## N-Myristoylglycine

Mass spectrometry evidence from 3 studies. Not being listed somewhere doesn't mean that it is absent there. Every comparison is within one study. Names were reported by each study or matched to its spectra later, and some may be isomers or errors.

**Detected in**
- feces (Homo sapiens)  2 studies
- head (Drosophila melanogaster)  1 study

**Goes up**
- age 2 months vs birth — feces of infants and young children — 1.5x (n=40)
- colorectal adenoma vs healthy controls — human feces — 2.6x (n=30)